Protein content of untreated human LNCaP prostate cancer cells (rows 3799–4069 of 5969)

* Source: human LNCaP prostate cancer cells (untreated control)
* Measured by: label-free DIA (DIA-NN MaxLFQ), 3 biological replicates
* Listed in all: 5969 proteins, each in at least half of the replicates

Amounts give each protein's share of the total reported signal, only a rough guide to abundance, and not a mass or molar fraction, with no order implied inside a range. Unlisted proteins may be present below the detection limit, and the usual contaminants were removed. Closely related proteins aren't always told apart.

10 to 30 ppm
* ABHD2 (Monoacylglycerol lipase ABHD2) [P08910]
* ABHD4 ((Lyso)-N-acylphosphatidylethanolamine lipase) [Q8TB40]
* ABHD6 (Monoacylglycerol lipase ABHD6) [Q9BV23]
* ACAD11 (Acyl-CoA dehydrogenase family member 11) [Q709F0]
* ACOT11 (Acyl-coenzyme A thioesterase 11) [Q8WXI4]
* AGO1 (Protein argonaute-1) [Q9UL18]
* AGPAT3 (1-acyl-sn-glycerol-3-phosphate acyltransferase gamma) [Q9NRZ7]
* AKR1C3 (Aldo-keto reductase family 1 member C3) [P42330]
* AKTIP (AKT-interacting protein) [Q9H8T0]
* AP3S1 (AP-3 complex subunit sigma-1) [Q92572]
* ARAF (Serine/threonine-protein kinase A-Raf) [P10398]
* ARMC6 (Armadillo repeat-containing protein 6) [Q6NXE6]
* ATAD1 (Outer mitochondrial transmembrane helix translocase) [Q8NBU5]
* ATE1 (Arginyl-tRNA--protein transferase 1) [O95260]
* ATG9A (Autophagy-related protein 9A) [Q7Z3C6]
* BAZ1A (Bromodomain adjacent to zinc finger domain protein 1A) [Q9NRL2]
* BCAR1 (Breast cancer anti-estrogen resistance protein 1) [P56945]
* BCKDHA (2-oxoisovalerate dehydrogenase subunit alpha, mitochondrial) [P12694]
* BCR (Breakpoint cluster region protein) [P11274]
* BOLA1 (BolA-like protein 1) [Q9Y3E2]
* BPTF (Nucleosome-remodeling factor subunit BPTF) [Q12830]
* BRCC3 (Lys-63-specific deubiquitinase BRCC36) [P46736]
* C3 (Complement C3) [P01024]
* CAMSAP2 (Calmodulin-regulated spectrin-associated protein 2) [Q08AD1]
* CAMSAP3 (Calmodulin-regulated spectrin-associated protein 3) [Q9P1Y5]
* CBX4 (E3 SUMO-protein ligase CBX4) [O00257]
* CCDC127 (Coiled-coil domain-containing protein 127) [Q96BQ5]
* CCDC93 (Coiled-coil domain-containing protein 93) [Q567U6]
* CCNB2 (G2/mitotic-specific cyclin-B2) [O95067]
* CD2BP2 (CD2 antigen cytoplasmic tail-binding protein 2) [O95400]
* CD46 (Membrane cofactor protein) [P15529]
* CDK12 (Cyclin-dependent kinase 12) [Q9NYV4]
* CHD2 (Chromodomain-helicase-DNA-binding protein 2) [O14647]
* CHEK2 (Serine/threonine-protein kinase Chk2) [O96017]
* CHMP4A (Charged multivesicular body protein 4a) [Q9BY43]
* CHMP6 (Charged multivesicular body protein 6) [Q96FZ7]
* CHRAC1 (Chromatin accessibility complex protein 1) [Q9NRG0]
* CHTF18 (Chromosome transmission fidelity protein 18 homolog) [Q8WVB6]
* CHTOP (Chromatin target of PRMT1 protein) [Q9Y3Y2]
* CIT (Citron Rho-interacting kinase) [O14578]
* CLMN (Calmin) [Q96JQ2]
* CLN6 (Ceroid-lipofuscinosis neuronal protein 6) [Q9NWW5]
* COMMD5 (COMM domain-containing protein 5) [Q9GZQ3]
* COQ5 (2-methoxy-6-polyprenyl-1,4-benzoquinol methylase, mitochondrial) [Q5HYK3]
* COX11 (Cytochrome c oxidase assembly protein COX11, mitochondrial) [Q9Y6N1]
* CRYM (Ketimine reductase mu-crystallin) [Q14894]
* CUSTOS (Protein CUSTOS) [Q96C57]
* CUX1 (Homeobox protein cut-like 1) [P39880]
* CWF19L1 (CWF19-like protein 1) [Q69YN2]
* DCTD (Deoxycytidylate deaminase) [P32321]
* DERL2 (Derlin-2) [Q9GZP9]
* DGKH (Diacylglycerol kinase eta) [Q86XP1]
* DHX57 (Putative ATP-dependent RNA helicase DHX57) [Q6P158]
* DIAPH2 (Protein diaphanous homolog 2) [O60879]
* DMAP1 (DNA methyltransferase 1-associated protein 1) [Q9NPF5]
* DNAJC21 (DnaJ homolog subfamily C member 21) [Q5F1R6]
* DNLZ (DNL-type zinc finger protein) [Q5SXM8]
* DPYSL5 (Dihydropyrimidinase-related protein 5) [Q9BPU6]
* DYRK1A (Dual specificity tyrosine-phosphorylation-regulated kinase 1A) [Q13627]
* ECHDC3 (Enoyl-CoA hydratase domain-containing protein 3, mitochondrial) [Q96DC8]
* EEPD1 (Endonuclease/exonuclease/phosphatase family domain-containing protein 1) [Q7L9B9]
* EHD1 (EH domain-containing protein 1) [Q9H4M9]
* EIF2D (Eukaryotic translation initiation factor 2D) [P41214]
* ELL (RNA polymerase II elongation factor ELL) [P55199]
* ELOVL1 (Very long chain fatty acid elongase 1) [Q9BW60]
* ENOSF1 (Mitochondrial enolase superfamily member 1) [Q7L5Y1]
* EPB41L5 (Band 4.1-like protein 5) [Q9HCM4]
* ERBIN (Erbin) [Q96RT1]
* EXOC5 (Exocyst complex component 5) [O00471]
* EXOC8 (Exocyst complex component 8) [Q8IYI6]
* EYA3 (Protein phosphatase EYA3) [Q99504]
* FADS1 (Acyl-CoA (8-3)-desaturase) [O60427]
* FAM241B (Protein FAM241B) [Q96D05]
* FBXO2 (F-box only protein 2) [Q9UK22]
* FERMT2 (Fermitin family homolog 2) [Q96AC1]
* FKBP15 (FK506-binding protein 15) [Q5T1M5]
* FLYWCH2 (FLYWCH family member 2) [Q96CP2]
* FPGS (Folylpolyglutamate synthase, mitochondrial) [Q05932]
* GABARAPL2 (Gamma-aminobutyric acid receptor-associated protein-like 2) [P60520]
* GCFC2 (Intron Large complex component GCFC2) [P16383]
* GDAP1 (Ganglioside-induced differentiation-associated protein 1) [Q8TB36]
* GINS3 (DNA replication complex GINS protein PSF3) [Q9BRX5]
* GLTP (Glycolipid transfer protein) [Q9NZD2]
* GPKOW (G-patch domain and KOW motifs-containing protein) [Q92917]
* GPN1 (GPN-loop GTPase 1) [Q9HCN4]
* GRHL2 (Grainyhead-like protein 2 homolog) [Q6ISB3]
* GRPEL2 (GrpE protein homolog 2, mitochondrial) [Q8TAA5]
* GSN (Gelsolin) [P06396]
* GYG1 (Glycogenin-1) [P46976]
* HAUS4 (HAUS augmin-like complex subunit 4) [Q9H6D7]
* HAUS8 (HAUS augmin-like complex subunit 8) [Q9BT25]
* HELLS (Lymphoid-specific helicase) [Q9NRZ9]
* HEXIM1 (Protein HEXIM1) [O94992]
* HLA-A (HLA class I histocompatibility antigen, A alpha chain) [P04439]
* HMMR (Hyaluronan mediated motility receptor) [O75330]
* HMOX2 (Heme oxygenase 2) [P30519]
* HSD11B2 (11-beta-hydroxysteroid dehydrogenase type 2) [P80365]
* IFT74 (Intraflagellar transport protein 74 homolog) [Q96LB3]
* INTS6 (Integrator complex subunit 6) [Q9UL03]
* IQSEC1 (IQ motif and SEC7 domain-containing protein 1) [Q6DN90]
* ITGA5 (Integrin alpha-5) [P08648]
* ITSN1 (Intersectin-1) [Q15811]
* KCNMA1 (Calcium-activated potassium channel subunit alpha-1) [Q12791]
* KCTD5 (BTB/POZ domain-containing protein KCTD5) [Q9NXV2]
* KDELR2 (ER lumen protein-retaining receptor 2) [P33947]
* KDSR (3-ketodihydrosphingosine reductase) [Q06136]
* KIDINS220 (Kinase D-interacting substrate of 220 kDa) [Q9ULH0]
* KIF3A (Kinesin-like protein KIF3A) [Q9Y496]
* LIPA (Lysosomal acid lipase/cholesteryl ester hydrolase) [P38571]
* LMAN2L (VIP36-like protein) [Q9H0V9]
* LRRC57 (Leucine-rich repeat-containing protein 57) [Q8N9N7]
* LRRC8E (Volume-regulated anion channel subunit LRRC8E) [Q6NSJ5]
* LYN (Tyrosine-protein kinase Lyn) [P07948]
* LYRM4 (LYR motif-containing protein 4) [Q9HD34]
* LYSMD2 (LysM and putative peptidoglycan-binding domain-containing protein 2) [Q8IV50]
* MAN2A1 (Alpha-mannosidase 2) [Q16706]
* MBD2 (Methyl-CpG-binding domain protein 2) [Q9UBB5]
* MED17 (Mediator of RNA polymerase II transcription subunit 17) [Q9NVC6]
* METTL3 (N(6)-adenosine-methyltransferase catalytic subunit METTL3) [Q86U44]
* MFF (Mitochondrial fission factor) [Q9GZY8]
* MFSD5 (Molybdate-anion transporter) [Q6N075]
* Mgu (Uroporphyrinogen-III synthase) [P10746]
* MICOS13 (MICOS complex subunit MIC13) [Q5XKP0]
* MIGA2 (Mitoguardin 2) [Q7L4E1]
* MIOS (GATOR2 complex protein MIOS) [Q9NXC5]
* MLF2 (Myeloid leukemia factor 2) [Q15773]
* MLYCD (Malonyl-CoA decarboxylase, mitochondrial) [O95822]
* MOCS2 (Molybdopterin synthase catalytic subunit) [O96007]
* MPC2 (Mitochondrial pyruvate carrier 2) [O95563]
* MRI1 (Methylthioribose-1-phosphate isomerase) [Q9BV20]
* MT-ND1 (NADH-ubiquinone oxidoreductase chain 1) [P03886]
* MTA3 (Metastasis-associated protein MTA3) [Q9BTC8]
* MTG1 (Mitochondrial ribosome-associated GTPase 1) [Q9BT17]
* MTMR1 (Phosphatidylinositol-3-phosphate phosphatase MTMR1) [Q13613]
* MTMR12 (Myotubularin-related protein 12) [Q9C0I1]
* MYO1D (Unconventional myosin-Id) [O94832]
* NAA20 (N-alpha-acetyltransferase 20) [P61599]
* NAA30 (N-alpha-acetyltransferase 30) [Q147X3]
* NBAS (NBAS subunit of NRZ tethering complex) [A2RRP1]
* NCAPD3 (Condensin-2 complex subunit D3) [P42695]
* NCEH1 (Neutral cholesterol ester hydrolase 1) [Q6PIU2]
* NDRG1 (Protein NDRG1) [Q92597]
* NFKB1 (Nuclear factor NF-kappa-B p105 subunit) [P19838]
* NFKB2 (Nuclear factor NF-kappa-B p100 subunit) [Q00653]
* NOL10 (Nucleolar protein 10) [Q9BSC4]
* NRDE2 (Nuclear exosome regulator NRDE2) [Q9H7Z3]
* NRF1 (Nuclear respiratory factor 1) [Q16656]
* NUCKS1 (Nuclear ubiquitous casein and cyclin-dependent kinase substrate 1) [Q9H1E3]
* NUF2 (Kinetochore protein Nuf2) [Q9BZD4]
* NXN (Nucleoredoxin) [Q6DKJ4]
* ORC2 (Origin recognition complex subunit 2) [Q13416]
* OTUD7B (OTU domain-containing protein 7B) [Q6GQQ9]
* OTULINL (Inactive ubiquitin thioesterase OTULINL) [Q9NUU6]
* PACSIN3 (Protein kinase C and casein kinase substrate in neurons protein 3) [Q9UKS6]
* PARD6B (Partitioning defective 6 homolog beta) [Q9BYG5]
* PARVB (Beta-parvin) [Q9HBI1]
* PDLIM7 (PDZ and LIM domain protein 7) [Q9NR12]
* PDPR (Pyruvate dehydrogenase phosphatase regulatory subunit, mitochondrial) [Q8NCN5]
* PECR (Peroxisomal trans-2-enoyl-CoA reductase) [Q9BY49]
* PGGT1B (Geranylgeranyl transferase type-1 subunit beta) [P53609]
* PHF2 (Lysine-specific demethylase PHF2) [O75151]
* PHF23 (PHD finger protein 23) [Q9BUL5]
* PHF8 (Histone lysine demethylase PHF8) [Q9UPP1]
* PHKA1 (Phosphorylase b kinase regulatory subunit alpha, skeletal muscle isoform) [P46020]
* PIGW (Glucosaminyl-phosphatidylinositol-acyltransferase PIGW) [Q7Z7B1]
* PKP4 (Plakophilin-4) [Q99569]
* PLEKHA5 (Pleckstrin homology domain-containing family A member 5) [Q9HAU0]
* PLPBP (Pyridoxal phosphate homeostasis protein) [O94903]
* PLPP2 (Phospholipid phosphatase 2) [O43688]
* PLS1 (Plastin-1) [Q14651]
* PMS2 (Mismatch repair endonuclease PMS2) [P54278]
* PNPLA4 (Patatin-like phospholipase domain-containing protein 4) [P41247]
* POLD3 (DNA polymerase delta subunit 3) [Q15054]
* POLR3B (DNA-directed RNA polymerase III subunit RPC2) [Q9NW08]
* POP5 (Ribonuclease P/MRP protein subunit POP5) [Q969H6]
* POU2F1 (POU domain, class 2, transcription factor 1) [P14859]
* PPIL2 (RING-type E3 ubiquitin-protein ligase PPIL2) [Q13356]
* PPP2R2D (Serine/threonine-protein phosphatase 2A 55 kDa regulatory subunit B delta isoform) [Q66LE6]
* PTAR1 (Protein prenyltransferase alpha subunit repeat-containing protein 1) [Q7Z6K3]
* PTBP3 (Polypyrimidine tract-binding protein 3) [O95758]
* PTPRA (Receptor-type tyrosine-protein phosphatase alpha) [P18433]
* PTRH1 (Peptidyl-tRNA hydrolase) [Q86Y79]
* QKI (KH domain-containing RNA-binding protein QKI) [Q96PU8]
* QRSL1 (Glutamyl-tRNA(Gln) amidotransferase subunit A, mitochondrial) [Q9H0R6]
* RAB39B (Ras-related protein Rab-39B) [Q96DA2]
* RABEPK (Rab9 effector protein with kelch motifs) [Q7Z6M1]
* RANBP9 (Ran-binding protein 9) [Q96S59]
* RBPJ (Recombining binding protein suppressor of hairless) [Q06330]
* RNASEH2B (Ribonuclease H2 subunit B) [Q5TBB1]
* RNF113A (E3 ubiquitin-protein ligase RNF113A) [O15541]
* RPIA (Ribose-5-phosphate isomerase) [P49247]
* RPL26L1 (Ribosomal protein uL24-like) [Q9UNX3]
* RPS6KA5 (Ribosomal protein S6 kinase alpha-5) [O75582]
* RREB1 (Ras-responsive element-binding protein 1) [Q92766]
* RRP8 (Ribosomal RNA-processing protein 8) [O43159]
* RUNDC1 (RUN domain-containing protein 1) [Q96C34]
* RUSF1 (RUS family member 1) [Q96GQ5]
* RWDD1 (RWD domain-containing protein 1) [Q9H446]
* SAAL1 (Protein SAAL1) [Q96ER3]
* SAP30BP (SAP30-binding protein) [Q9UHR5]
* SCAF11 (Protein SCAF11) [Q99590]
* SCRN3 (Secernin-3) [Q0VDG4]
* SDE2 (Splicing regulator SDE2) [Q6IQ49]
* SEPTIN6 (Septin-6) [Q14141]
* SERINC1 (Serine incorporator 1) [Q9NRX5]
* SESN2 (Sestrin-2) [P58004]
* SH3KBP1 (SH3 domain-containing kinase-binding protein 1) [Q96B97]
* SIRT1 (NAD-dependent protein deacetylase sirtuin-1) [Q96EB6]
* SIRT3 (NAD-dependent protein deacetylase sirtuin-3, mitochondrial) [Q9NTG7]
* SIRT5 (NAD-dependent protein deacylase sirtuin-5, mitochondrial) [Q9NXA8]
* SLBP (Histone RNA hairpin-binding protein) [Q14493]
* SLC12A9 (Solute carrier family 12 member 9) [Q9BXP2]
* SLC25A15 (Mitochondrial ornithine transporter 1) [Q9Y619]
* SLC25A25 (Mitochondrial adenyl nucleotide antiporter SLC25A25) [Q6KCM7]
* SLC29A1 (Equilibrative nucleoside transporter 1) [Q99808]
* SLC5A6 (Sodium-dependent multivitamin transporter) [Q9Y289]
* SMAD1/SMAD5 (Mothers against decapentaplegic homolog 1) [Q15797]
* SNF8 (Vacuolar-sorting protein SNF8) [Q96H20]
* SNRNP27 (U4/U6.U5 small nuclear ribonucleoprotein 27 kDa protein) [Q8WVK2]
* SNTA1 (Alpha-1-syntrophin) [Q13424]
* SNX4 (Sorting nexin-4) [O95219]
* SPAG1 (Sperm-associated antigen 1) [Q07617]
* SPINT2 (Kunitz-type protease inhibitor 2) [O43291]
* SPPL2A (Signal peptide peptidase-like 2A) [Q8TCT8]
* SPTLC2 (Serine palmitoyltransferase 2) [O15270]
* SRA1 (Steroid receptor RNA activator 1) [Q9HD15]
* STARD7 (StAR-related lipid transfer protein 7, mitochondrial) [Q9NQZ5]
* STAT5B (Signal transducer and activator of transcription 5B) [P51692]
* STAU2 (Double-stranded RNA-binding protein Staufen homolog 2) [Q9NUL3]
* SUPT4H1 (Transcription elongation factor SPT4) [P63272]
* SURF2 (Surfeit locus protein 2) [Q15527]
* TAB1 (TGF-beta-activated kinase 1 and MAP3K7-binding protein 1) [Q15750]
* TATDN1 (Deoxyribonuclease TATDN1) [Q6P1N9]
* TBC1D23 (TBC1 domain family member 23) [Q9NUY8]
* THG1L (Probable tRNA(His) guanylyltransferase) [Q9NWX6]
* TIA1 (Cytotoxic granule associated RNA binding protein TIA1) [P31483]
* TLCD1 (TLC domain-containing protein 1) [Q96CP7]
* TMED1 (Transmembrane emp24 domain-containing protein 1) [Q13445]
* TMED3 (Transmembrane emp24 domain-containing protein 3) [Q9Y3Q3]
* TMEM160 (Transmembrane protein 160) [Q9NX00]
* TMPRSS2 (Transmembrane protease serine 2) [O15393]
* TPRG1L (Tumor protein p63-regulated gene 1-like protein) [Q5T0D9]
* TPRKB (EKC/KEOPS complex subunit TPRKB) [Q9Y3C4]
* TRADD (Tumor necrosis factor receptor type 1-associated DEATH domain protein) [Q15628]
* TRAPPC11 (Trafficking protein particle complex subunit 11) [Q7Z392]
* TRIM59 (Tripartite motif-containing protein 59) [Q8IWR1]
* TRMT1L (tRNA (guanine(27)-N(2))-dimethyltransferase) [Q7Z2T5]
* TRMT61A (tRNA (adenine(58)-N(1))-methyltransferase catalytic subunit TRMT61A) [Q96FX7]
* TSSC4 (U5 small nuclear ribonucleoprotein TSSC4) [Q9Y5U2]
* TTC39B (Tetratricopeptide repeat protein 39B) [Q5VTQ0]
* TTC9C (Tetratricopeptide repeat protein 9C) [Q8N5M4]
* TUT1 (Speckle targeted PIP5K1A-regulated poly(A) polymerase) [Q9H6E5]
* TYW1 (S-adenosyl-L-methionine-dependent tRNA 4-demethylwyosine synthase TYW1) [Q9NV66]
* UCKL1 (Uridine-cytidine kinase-like 1) [Q9NWZ5]
* URI1 (Unconventional prefoldin RPB5 interactor 1) [O94763]
* USP8 (Ubiquitin carboxyl-terminal hydrolase 8) [P40818]
* VIPAS39 (Spermatogenesis-defective protein 39 homolog) [Q9H9C1]
* VPS11 (Vacuolar protein sorting-associated protein 11 homolog) [Q9H270]
* VPS28 (Vacuolar protein sorting-associated protein 28 homolog) [Q9UK41]
* VPS33A (Vacuolar protein sorting-associated protein 33A) [Q96AX1]
* VPS35L (VPS35 endosomal protein-sorting factor-like) [Q7Z3J2]
* VRK2 (Serine/threonine-protein kinase VRK2) [Q86Y07]
* WAPL (Wings apart-like protein homolog) [Q7Z5K2]
* WARS2 (Tryptophan--tRNA ligase, mitochondrial) [Q9UGM6]
* WASH3P/WASH2P (Putative WAS protein family homolog 3) [C4AMC7]
* WASL (Actin nucleation-promoting factor WASL) [O00401]
* WDR26 (WD repeat-containing protein 26) [Q9H7D7]
* WTAP (Pre-mRNA-splicing regulator WTAP) [Q15007]
* WWC1 (Protein KIBRA) [Q8IX03]
* ZC3H18 (Zinc finger CCCH domain-containing protein 18) [Q86VM9]
* ZZEF1 (Zinc finger ZZ-type and EF-hand domain-containing protein 1) [O43149]